== E3 ubiquitin-protein ligase BRE1-like 1 (HUB1) in Arabidopsis thaliana ==

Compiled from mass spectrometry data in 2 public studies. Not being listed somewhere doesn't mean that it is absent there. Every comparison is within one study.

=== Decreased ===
* carbon starvation vs control with carbon, in atg7 knockout, in Arabidopsis thaliana plants: 2-fold (n=4)

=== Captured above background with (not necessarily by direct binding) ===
* ACINUSΔRSB-TurboID vs TurboID-YFP control, in streptavidin pull-downs from 10-day-old Arabidopsis thaliana seedlings: 3-fold (n=3)
* PININ-TurboID vs TurboID-YFP control, in streptavidin pull-downs from 10-day-old Arabidopsis thaliana seedlings: 4.6-fold (n=3)